== Os02g0722300 – Transmembrane 9 superfamily member, Oryza sativa ==

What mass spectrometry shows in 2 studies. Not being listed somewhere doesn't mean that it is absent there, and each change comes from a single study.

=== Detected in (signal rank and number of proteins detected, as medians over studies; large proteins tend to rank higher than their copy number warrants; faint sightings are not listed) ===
- shoot — no. 2100 of 4300 (1 study)
- shoot (Oryza sativa with Rhizoctonia solani) — no. 2400 of 4300 (1 study)
- leaf — no. 6900 of 10000 (1 study)